Protein content of human A549 lung carcinoma cells grown with dimethylformamide vehicle (1 to 291 of 6121)

A549 is a human lung adenocarcinoma cell line that is widely used as a model of non-small-cell lung cancer. Here the cells were cultured with dimethylformamide alone, the solvent used to deliver experimental half-sandwich iridium(III) anticancer compounds, and whole-cell lysates were analysed by label-free data-independent mass spectrometry. The line carries an inactivating KEAP1 mutation, so the NRF2 antioxidant transcription factor is constitutively active.

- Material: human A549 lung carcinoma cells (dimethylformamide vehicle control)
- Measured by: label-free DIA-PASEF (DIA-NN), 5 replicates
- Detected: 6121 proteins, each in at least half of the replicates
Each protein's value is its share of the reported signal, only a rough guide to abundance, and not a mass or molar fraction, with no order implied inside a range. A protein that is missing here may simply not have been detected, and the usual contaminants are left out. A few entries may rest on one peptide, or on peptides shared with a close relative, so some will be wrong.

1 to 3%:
gene	protein name
H4C1	Histone H4

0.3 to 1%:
symbol	name
ACTG1	Actin gamma 1
AKR1B1	Aldo-keto reductase family 1 member B1
AKR1B10	Aldo-keto reductase family 1 member B10
AKR1C3	Aldo-keto reductase family 1 member C3
ALDH1A1	Aldehyde dehydrogenase 1A1
ANXA2	Annexin A2
CAPNS1	Calpain small subunit 1
CDC42	Cell division control protein 42 homolog
EEF2	Elongation factor 2
ENO1	Alpha-enolase
G6PD	Glucose-6-phosphate 1-dehydrogenase
GAPDH	Glyceraldehyde-3-phosphate dehydrogenase
H1-2	Histone H1.2
H2BC12	Histone H2B type 1-K
HSP90AA1	Heat shock protein HSP 90-alpha
HSPA1A	Heat shock 70 kDa protein 1A
KPNB1	Importin subunit beta-1
KRT18	Keratin, type I cytoskeletal 18
KRT8	Keratin, type II cytoskeletal 8
LDHA	L-lactate dehydrogenase A chain
LDHB	L-lactate dehydrogenase B chain
MIF	Macrophage migration inhibitory factor
NME1-NME2	Nucleoside diphosphate kinase
NQO1	NAD(P)H dehydrogenase [quinone] 1
PFN1	Profilin-1
PHPT1	14 kDa phosphohistidine phosphatase
PKM	Pyruvate kinase PKM
PPIA	Peptidyl-prolyl cis-trans isomerase A
PSAP	Prosaposin
PSMF1	Proteasome inhibitor PI31 subunit
RPS13	Small ribosomal subunit protein uS15
RPS18	Small ribosomal subunit protein uS13
SLC25A5	ADP/ATP translocase 2
TKT	Transketolase
TUBA1C	Tubulin alpha-1C chain
USP5	Ubiquitin carboxyl-terminal hydrolase 5
VIM	Vimentin
YWHAE	14-3-3 protein epsilon

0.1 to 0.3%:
gene	description
ACOT9	Acyl-coenzyme A thioesterase 9, mitochondrial
ACTN4	Alpha-actinin-4
AGR2	Anterior gradient protein 2 homolog
AHCY	Adenosylhomocysteinase
AKR1C1	Aldo-keto reductase family 1 member C1
AKR1C2	Aldo-keto reductase family 1 member C2
ALDH3A1	Aldehyde dehydrogenase, dimeric NADP-preferring
ALDOA	Fructose-bisphosphate aldolase A
ANP32B	Acidic leucine-rich nuclear phosphoprotein 32 family member B
ANXA1	Annexin A1
ANXA4	Annexin A4
ANXA5	Annexin A5
ARF1	ADP-ribosylation factor 1
ATP5F1A	ATP synthase F(1) complex subunit alpha, mitochondrial
ATP5F1B	ATP synthase F(1) complex subunit beta, mitochondrial
CALM1	Calmodulin-1
CALR	Calreticulin
CCT3	T-complex protein 1 subunit gamma
CCT4	T-complex protein 1 subunit delta
CCT8	T-complex protein 1 subunit theta
CDKN2AIPNL	CDKN2AIP N-terminal-like protein
CFL1	Cofilin-1
CMPK1	UMP-CMP kinase
COPZ1	Coatomer subunit zeta-1
CTSD	Cathepsin D
DDX17	Probable ATP-dependent RNA helicase DDX17
DHX9	ATP-dependent RNA helicase A
DSTN	Destrin
ECHS1	Enoyl-CoA hydratase, mitochondrial
EPHX1	Epoxide hydrolase 1
ESYT1	Extended synaptotagmin-1
FAU	Ubiquitin-like FUBI-ribosomal protein eS30 fusion protein
FLNA	Filamin-A
FLNB	Filamin-B
GDI2	Rab GDP dissociation inhibitor beta
GPI	Glucose-6-phosphate isomerase
GSTO1	Glutathione S-transferase omega-1
GSTP1	Glutathione S-transferase P
H1-3	Histone H1.3
H1-4	Histone H1.4
H2AC11	Histone H2A type 1
HNRNPA1	Heterogeneous nuclear ribonucleoprotein A1
HNRNPA2B1	Heterogeneous nuclear ribonucleoproteins A2/B1
HNRNPD	Heterogeneous nuclear ribonucleoprotein D
HNRNPH1	Heterogeneous nuclear ribonucleoprotein H
HNRNPU	Heterogeneous nuclear ribonucleoprotein U
HNRNPUL1	Heterogeneous nuclear ribonucleoprotein U-like protein 1
HSP90AB1	Heat shock protein HSP 90-beta
HSP90B1	Endoplasmin
HSPA2	Heat shock-related 70 kDa protein 2
HSPA5	Endoplasmic reticulum chaperone BiP
HSPA8	Heat shock cognate 71 kDa protein
HSPA9	Stress-70 protein, mitochondrial
HSPB1	Heat shock protein beta-1
HSPD1	60 kDa heat shock protein, mitochondrial
HSPE1	10 kDa heat shock protein, mitochondrial
IQGAP1	Ras GTPase-activating-like protein IQGAP1
KHDRBS1	KH domain-containing, RNA-binding, signal transduction-associated protein 1
KRT19	Keratin, type I cytoskeletal 19
KRT7	Keratin, type II cytoskeletal 7
KYNU	Kynureninase
LGALS1	Galectin-1
MATR3	Matrin-3
MDH1	Malate dehydrogenase, cytoplasmic
MDH2	Malate dehydrogenase, mitochondrial
MRPL10	Large ribosomal subunit protein uL10m
MSN	Moesin
MYL6	Myosin light polypeptide 6
NAP1L1	Nucleosome assembly protein 1 like 1
NDUFA13	NADH dehydrogenase [ubiquinone] 1 alpha subcomplex subunit 13
NGDN	Neuroguidin
NOLC1	Nucleolar and coiled-body phosphoprotein 1
NONO	Non-POU domain-containing octamer-binding protein
NPM1	Nucleophosmin
NUP160	Nuclear pore complex protein Nup160
P4HB	Protein disulfide-isomerase
PAFAH1B3	Platelet-activating factor acetylhydrolase IB subunit alpha1
PCBP1	Poly(rC)-binding protein 1
PCBP2	Poly(rC)-binding protein 2
PDIA3	Protein disulfide-isomerase A3
PDIA4	Protein disulfide-isomerase A4
PDLIM1	PDZ and LIM domain protein 1
PGD	6-phosphogluconate dehydrogenase, decarboxylating
PLEC	Plectin
PMM2	Phosphomannomutase 2
POTEF	POTE ankyrin domain family member F
PPIB	Peptidyl-prolyl cis-trans isomerase B
PPP1CA	Serine/threonine-protein phosphatase PP1-alpha catalytic subunit
PRDX1	Peroxiredoxin-1
PRDX5	Peroxiredoxin-5, mitochondrial
PRDX6	Peroxiredoxin-6
PRKDC	DNA-dependent protein kinase catalytic subunit
PTGES3	Prostaglandin E synthase 3
PTMA	Prothymosin alpha
RAB35	Ras-related protein Rab-35
RACK1	Small ribosomal subunit protein RACK1
RAN	GTP-binding nuclear protein Ran
RPL17	Large ribosomal subunit protein uL22
RPL23A	Large ribosomal subunit protein uL23
RPL4	Large ribosomal subunit protein uL4
RPL7	Large ribosomal subunit protein uL30
RPN1	Dolichyl-diphosphooligosaccharide--protein glycosyltransferase subunit 1
RPS10	Small ribosomal subunit protein eS10
RPS12	Small ribosomal subunit protein eS12
RPS14	Small ribosomal subunit protein uS11
RPS15	Small ribosomal subunit protein uS19
RPS16	Small ribosomal subunit protein uS9
RPS19	Small ribosomal subunit protein eS19
RPS27A	Ubiquitin-ribosomal protein eS31 fusion protein
RPS3	Small ribosomal subunit protein uS3
RPS3A	Small ribosomal subunit protein eS1
RPS4X	Small ribosomal subunit protein eS4, X isoform
RPS6	Small ribosomal subunit protein eS6
RPS7	Small ribosomal subunit protein eS7
RPS8	Small ribosomal subunit protein eS8
RPS9	Small ribosomal subunit protein uS4
RPSA	Small ribosomal subunit protein uS2
S100A10	Protein S100-A10
S100A4	Protein S100-A4
S100A6	Protein S100-A6
SLC3A2	Amino acid transporter heavy chain SLC3A2
SNRPD3	Small nuclear ribonucleoprotein Sm D3
SRSF3	Serine/arginine-rich splicing factor 3
STOML2	Stomatin-like protein 2, mitochondrial
TAGLN2	Transgelin-2
TARS1	Threonine--tRNA ligase 1, cytoplasmic
TMSB10	Thymosin beta-10
TMSB4X	Thymosin beta-4
TPI1	Triosephosphate isomerase
TPM3	Tropomyosin 3
TPM4	Tropomyosin alpha-4 chain
TUBB	Tubulin beta chain
TUBB3	Tubulin beta-3 chain
TUBB4A	Tubulin beta-4A chain
TXN	Thioredoxin
U2AF1	Splicing factor U2AF 35 kDa subunit
UCHL1	Ubiquitin carboxyl-terminal hydrolase isozyme L1
UGDH	UDP-glucose 6-dehydrogenase
USP39	Ubiquitin carboxyl-terminal hydrolase 39
XRCC6	X-ray repair cross-complementing protein 6
YWHAZ	14-3-3 protein zeta/delta

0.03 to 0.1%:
gene	protein
AARS1	Alanine--tRNA ligase, cytoplasmic
ABCD3	ATP-binding cassette sub-family D member 3
ACAT1	Acetyl-CoA acetyltransferase, mitochondrial
ACLY	ATP-citrate synthase
AIMP2	Aminoacyl tRNA synthase complex-interacting multifunctional protein 2
APRT	Adenine phosphoribosyltransferase
ARHGDIA	Rho GDP-dissociation inhibitor 1
BLVRA	Biliverdin reductase A
BLVRB	Flavin reductase (NADPH)
CA12	Carbonic anhydrase 12
CANX	Calnexin
CCT5	T-complex protein 1 subunit epsilon
CLTC	Clathrin heavy chain 1
COLGALT1	Procollagen galactosyltransferase 1
COX7A2	Cytochrome c oxidase subunit 7A2, mitochondrial
CPLX2	Complexin-2
CS	Citrate synthase, mitochondrial
CSE1L	Exportin-2
DBI	Acyl-CoA-binding protein
DLD	Dihydrolipoyl dehydrogenase, mitochondrial
ECH1	Delta(3,5)-Delta(2,4)-dienoyl-CoA isomerase, mitochondrial
EEF1A1	Elongation factor 1-alpha 1
EEF1D	Elongation factor 1-delta
EIF3A	Eukaryotic translation initiation factor 3 subunit A
EIF4A1	Eukaryotic initiation factor 4A-I
ERO1A	ERO1-like protein alpha
EZR	Ezrin
FASN	Fatty acid synthase
FUBP1	Far upstream element-binding protein 1
GBE1	1,4-alpha-glucan-branching enzyme
GCN1	Stalled ribosome sensor GCN1
GTF2I	General transcription factor II-I
H2AX	Histone H2AX
HNRNPA3	Heterogeneous nuclear ribonucleoprotein A3
HNRNPAB	Heterogeneous nuclear ribonucleoprotein A/B
HNRNPK	Heterogeneous nuclear ribonucleoprotein K
HNRNPM	Heterogeneous nuclear ribonucleoprotein M
HSPA4	Heat shock 70 kDa protein 4
LMNA	Prelamin-A/C
LRPPRC	Leucine-rich PPR motif-containing protein, mitochondrial
MT-CO2	Cytochrome c oxidase subunit 2
MYBBP1A	Myb-binding protein 1A
MYH9	Myosin-9
NAMPT	Nicotinamide phosphoribosyltransferase
NARS1	Asparagine--tRNA ligase, cytoplasmic
NDUFAF2	NADH dehydrogenase [ubiquinone] 1 alpha subcomplex assembly factor 2
NDUFS8	NADH dehydrogenase [ubiquinone] iron-sulfur protein 8, mitochondrial
NPM3	Nucleoplasmin-3
NUTF2	Nuclear transport factor 2
PABPC1	Polyadenylate-binding protein 1
PAFAH1B2	Platelet-activating factor acetylhydrolase IB subunit alpha2
PARK7	Parkinson disease protein 7
PDIA6	Protein disulfide-isomerase A6
PDXK	Pyridoxal kinase
PEBP1	Phosphatidylethanolamine-binding protein 1
PFDN5	Prefoldin subunit 5
PGRMC1	Membrane-associated progesterone receptor component 1
PGRMC2	Membrane-associated progesterone receptor component 2
PHB2	Prohibitin-2
PIR	Pirin
PLS3	Plastin-3
PON2	Paraoxonase
PPP2R1A	Protein phosphatase 2 scaffold subunit Aalpha
PSMB2	Proteasome subunit beta type-2
PSMD2	26S proteasome non-ATPase regulatory subunit 2
PUF60	Poly(U)-binding-splicing factor PUF60
RCC1	Regulator of chromosome condensation
RETSAT	All-trans-retinol 13,14-reductase
RNPEP	Aminopeptidase B
RPA3	Replication protein A 14 kDa subunit
RPL11	Large ribosomal subunit protein uL5
RPL13	Large ribosomal subunit protein eL13
RPL14	Large ribosomal subunit protein eL14
RPL15	Large ribosomal subunit protein eL15
RPL18	Large ribosomal subunit protein eL18
RPL23	Large ribosomal subunit protein uL14
RPL26	Large ribosomal subunit protein uL24
RPL27	Large ribosomal subunit protein eL27
RPL27A	Large ribosomal subunit protein uL15
RPL28	Large ribosomal subunit protein eL28
RPL31	Large ribosomal subunit protein eL31
RPL36	Large ribosomal subunit protein eL36
RPL6	Large ribosomal subunit protein eL6
RPLP1	Large ribosomal subunit protein P1
RPLP2	Large ribosomal subunit protein P2
RPS25	Small ribosomal subunit protein eS25
RPS5	Small ribosomal subunit protein uS7
RTN4	Reticulon-4
SAE1	SUMO-activating enzyme subunit 1
SEC23A	Protein transport protein Sec23A
SFPQ	Splicing factor, proline- and glutamine-rich
SFXN1	Sideroflexin-1
SNU13	NHP2-like protein 1
SRSF1	Serine/arginine-rich splicing factor 1
SSB	Lupus La protein
STIP1	Stress-induced-phosphoprotein 1
SYNCRIP	Heterogeneous nuclear ribonucleoprotein Q
TALDO1	Transaldolase
TMEM126A	Transmembrane protein 126A
TOMM22	Mitochondrial import receptor subunit TOM22 homolog
TSPO	Translocator protein
TUBA4A	Tubulin alpha-4A chain
TUBB4B	Tubulin beta-4B chain
TUBB6	Tubulin beta-6 chain
TUFM	Elongation factor Tu, mitochondrial
UBE2I	SUMO-conjugating enzyme UBC9
UBE2N	Ubiquitin-conjugating enzyme E2 N
VCP	Transitional endoplasmic reticulum ATPase
VDAC1	Non-selective voltage-gated ion channel VDAC1
XRCC5	X-ray repair cross-complementing protein 5
YWHAG	14-3-3 protein gamma

Values are each protein's share of the total measured signal, not absolute amounts. Beside histones, keratins 8 and 18 and glycolytic enzymes, several NRF2-driven detoxification and NADPH-producing enzymes rank near the top: AKR1B10, AKR1C3, AKR1B1, NQO1, G6PD, TKT, ALDH3A1, thioredoxin and peroxiredoxin-1. This matches the constitutive NRF2 activity of A549 cells. The simple epithelial keratins KRT8 and KRT18 reflect the line's epithelial origin, and vimentin is also detected.